## Sufu Suppressor of fused homolog in Mus musculus

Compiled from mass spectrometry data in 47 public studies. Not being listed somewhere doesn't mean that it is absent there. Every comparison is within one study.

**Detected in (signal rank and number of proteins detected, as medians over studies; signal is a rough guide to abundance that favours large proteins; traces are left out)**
  T-cell blasts: #1700 of 4100 (1 study)
  retinal progenitor cells: #2400 of 4700 (1 study)
  testis: #3200 of 7200 (4 studies, 3000 to 6900)
  neocortex: #2700 of 5100 (1 study)
  neural progenitor cells: #3100 of 6300 (1 study)
  gastruloids: #2600 of 4400 (1 study)
  E0771 cells: #3200 of 6000 (1 study)
  head: #3400 of 5800 (1 study)
  embryo: #3400 of 5700 (1 study)
  round spermatids: #3600 of 6100 (2 studies, 2300 to 4900)
  embryonic fibroblasts: #3900 of 7100 (6 studies, 3400 to 5000)
  NIH-3T3 cells: #3900 of 6800 (1 study)
  fibroblasts: #4600 of 7900 (1 study)
  embryo head: #4400 of 7400 (1 study)
  B16-F10 cells: #4400 of 7400 (1 study)
  muscle stem cells: #4300 of 6900 (1 study)
  lung fibroblasts: #4400 of 7100 (1 study)
  podocytes: #4500 of 7400 (1 study)
  posterior presomitic mesoderm: #4700 of 7800 (1 study)
  primary myoblasts: #4100 of 6000 (1 study)
  CD8+ T cells: #4700 of 7300 (2 studies)
  embryonic stem cells: #4500 of 6800 (9 studies, middle half 3200 to 4700)
  kidney: #4700 of 6800 (1 study)
  ML-1 cells: #4900 of 7000 (1 study)
  spinal cord stem cell cultures: #5100 of 7700 (1 study)
  somites: #5200 of 7500 (1 study)
  anterior presomitic mesoderm: #5400 of 7800 (1 study)

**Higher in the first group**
  activated vs naive — primary B cells from mouse lymph nodes — quantified only in Activated control (n=3)
  anti-CD40 (40 h) vs naive — B cells purified from lymph nodes of adult C57BL/6 mice — quantified only in CD40 (n=3)
  72 h vs 0 h — mouse embryonic stem cell-derived gastruloids — 1.9-fold (n=3)
  96 h vs 0 h — mouse embryonic stem cell-derived gastruloids — 1.6-fold (n=3)
  120 h vs 0 h — mouse embryonic stem cell-derived gastruloids — 2-fold (n=3)
  round spermatids vs late diplotene spermatocytes — sorted male germ cells from mouse testis — 2.5-fold (n=3)
  IRE1 knockout vs wild type — murine T cells — 1.5-fold (n=3)

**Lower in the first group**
  rapamycin vs no rapamycin, both with anti-IgM + anti-CD40 + IL-4 — primary B cells from mouse lymph nodes, activated in culture — 3.9-fold (n=3)
  CYLD-deficient vs wild-type, day 3 of reprogramming — mouse embryonic fibroblasts and early iPSC colonies during reprogramming with Yamanaka factors — 1.5-fold (n=3)
  CYLD-deficient vs wild-type, day 4 of reprogramming — mouse embryonic fibroblasts and early iPSC colonies during reprogramming with Yamanaka factors — 1.8-fold (n=3)
  cycloheximide (12 h) vs untreated (12 h) — cultured early preimplantation embryos of mice — quantified only in Control 12 h (n=2)
  wild-type Citrobacter rodentium infection vs uninfected — intestinal epithelial cells isolated from the colon of mice — 1.6-fold (n=2)
  early pachytene vs zygotene spermatocytes — sorted male germ cells from mouse testis — 2.1-fold (n=3)
  fluvastatin pre-treatment vs none, both LPS + IL-4 in cholesterol-free medium — splenic B cells from adult C57BL/6J mice — 5.5-fold (n=4)
  Mov10l1 conditional knockout vs littermate control — testes of adult mice — 7.7-fold (n=5)

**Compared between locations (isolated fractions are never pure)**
  BFP-positive vs reporter-negative cells — FACS-sorted cells from mouse embryonic stem cell-derived gastruloids — 1.6-fold lower (n=3)
  nucleus vs whole cell input — mouse neural stem cells — 1.6-fold higher (n=4)
  exosomes vs parental cell lysate — Mus musculus T-cell blasts — 30-fold lower (n=3)
  exosomes vs parental cell lysate — Mus musculus T-cell blasts — 8.9-fold lower (n=3)

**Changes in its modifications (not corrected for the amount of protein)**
  S301 phosphorylation (Q9Z0P7): 450 mOsm/l medium vs 350 mOsm/l control, both at 37 °C — quiescent primary lung fibroblasts from mice, grown to confluence in culture — 2.1-fold higher (n=2)
  S342 phosphorylation (Q9Z0P7): LY2090314 (100 nM, 20 min) vs DMSO — mouse 3T3-L1 adipocytes differentiated in culture — quantified only in DMSO control (n=4)
  S342 phosphorylation (Q9Z0P7): insulin (100 nM, 10 min) vs no insulin, in TNF-treated cells — mouse 3T3-L1 adipocytes differentiated in culture — 1.8-fold lower (n=4)
  S342 phosphorylation (Q9Z0P7): insulin (100 nM, 10 min) vs no insulin, in MPQ-treated cells — mouse 3T3-L1 adipocytes differentiated in culture — 1.7-fold lower (n=4)
  S346 phosphorylation (Q9Z0P7): insulin (100 nM, 10 min) vs no insulin, in TNF-treated cells — mouse 3T3-L1 adipocytes differentiated in culture — 2.5-fold lower (n=4)
  S346 phosphorylation (Q9Z0P7): 450 mOsm/l medium vs 350 mOsm/l control, both at 37 °C — quiescent primary lung fibroblasts from mice, grown to confluence in culture — 1.6-fold higher (n=2)
  S346 phosphorylation (Q9Z0P7): 32 °C vs 37 °C, both in 350 mOsm/l medium — quiescent primary lung fibroblasts from mice, grown to confluence in culture — 1.4-fold higher (n=2)
  S349 phosphorylation (Q9Z0P7): dexamethasone vs untreated, both insulin-stimulated — mouse 3T3-L1 adipocytes differentiated in culture — 3.4-fold higher (n=4)